## aotM (Histidine/lysine/arginine/ornithine transport system permease protein HisM), Pseudomonas aeruginosa

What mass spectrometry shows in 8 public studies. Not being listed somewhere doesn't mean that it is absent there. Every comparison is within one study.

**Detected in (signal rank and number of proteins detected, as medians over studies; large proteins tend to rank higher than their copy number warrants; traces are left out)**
• cultured cells (Pseudomonas aeruginosa with Pseudomonas phage WCHPA-P1)	#680 of 3400 (1 study)
• cultured cells	#1800 of 3800 (6 studies, 1300 to 2500)
• cultured cells (Pseudomonas aeruginosa with Pseudomonas phage phiKZ)	#1600 of 3000 (2 studies, 1200 to 2100)

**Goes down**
• Pseudomonas aeruginosa cultured in LB medium to early stationary phase | oxaborole-resistant mutant 11 vs wild type | 1.6× (n=4)